Title: Arabidopsis thaliana At5g53140 – Probable protein phosphatase 2C 76

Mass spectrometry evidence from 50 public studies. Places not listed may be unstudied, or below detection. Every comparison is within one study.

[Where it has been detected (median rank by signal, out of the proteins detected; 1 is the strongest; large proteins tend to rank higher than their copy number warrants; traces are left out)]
leaf epidermis (Arabidopsis thaliana with Fusarium graminearum) | #1200 of 3600 (1 study)
leaf epidermis | #1200 of 3700 (1 study)
leaf | #1200 of 2900 (10 studies, middle half 1100 to 1200)
cell suspension culture | #1600 of 4800 (1 study)
seed | #2200 of 7800 (1 study)
seedling | #1600 of 4200 (18 studies, middle half 1400 to 1900)
whole plant | #1800 of 4600 (5 studies, 1500 to 3400)
root | #2000 of 4800 (5 studies, 1800 to 5000)
mature pollen | #1800 of 3700 (1 study)
shoot | #1900 of 4100 (4 studies, 1500 to 3400)
cultured cells | #2200 of 5100 (2 studies, 1400 to 2900)
rosette | #1800 of 3100 (4 studies, 1100 to 3700)

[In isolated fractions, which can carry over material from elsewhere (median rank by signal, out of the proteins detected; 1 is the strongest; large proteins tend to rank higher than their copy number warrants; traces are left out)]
hypocotyl, cytosol | #430 of 2900 (1 study)

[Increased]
72 h vs 48 h after imbibition — seeds of Arabidopsis thaliana Col-0 — 3.3-fold (n=3)
Cvi-0 vs Col-0, imbibed seeds, monosomal fraction — seeds of Arabidopsis thaliana accession Cvi-0 vs seeds of Arabidopsis thaliana accession Col-0 — 1.8-fold (n=3)
heat acclimation (37 °C, 4.5 h) vs control 22 °C, rof1 rof2 double mutant — rof1 rof2 double mutant Arabidopsis thaliana seedlings — quantified only in double heat (n=3)
lincomycin vs untreated, in Col-0 — 6-day-old Arabidopsis thaliana Col-0 seedlings — 2.1-fold (n=3)
nitrogen starvation vs control with nitrogen, in atg5 knockout — Arabidopsis thaliana plants — 1.5-fold (n=4)
nitrogen starvation vs control with nitrogen, in atg7 knockout — Arabidopsis thaliana plants — 1.9-fold (n=4)

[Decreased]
rof1 rof2 double mutant vs wild type, both at 22 °C — rof1 rof2 double mutant Arabidopsis thaliana seedlings vs wild-type Arabidopsis thaliana seedlings — quantified only in WT control (n=3)
proUBQ10::sfGFP-MfnG (OMY-producing) vs wild type — shoots of 14-day-old Arabidopsis thaliana seedlings grown on MS Gelzan plates — 1.6-fold (n=3)